FRO5 (Ferric reduction oxidase 5), Arabidopsis thaliana

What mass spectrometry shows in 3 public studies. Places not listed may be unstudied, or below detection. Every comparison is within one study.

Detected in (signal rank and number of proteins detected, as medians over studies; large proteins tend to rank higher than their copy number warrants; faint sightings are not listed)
  root — rank 2300 of 7100 (2 studies, 1300 to 3300)

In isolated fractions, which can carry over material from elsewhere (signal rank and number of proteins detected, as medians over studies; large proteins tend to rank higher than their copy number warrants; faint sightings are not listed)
  root, plasma membrane — rank 1300 of 4800 (1 study)

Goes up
  10 mM KNO3 vs 1 mM KNO3, in Col-0 wild type — roots of 11-day-old Arabidopsis thaliana seedlings — 3× (n=4)
  10 mM KNO3 vs 1 mM KNO3, in nlp7 mutant — roots of 11-day-old Arabidopsis thaliana seedlings — 2.9× (n=4)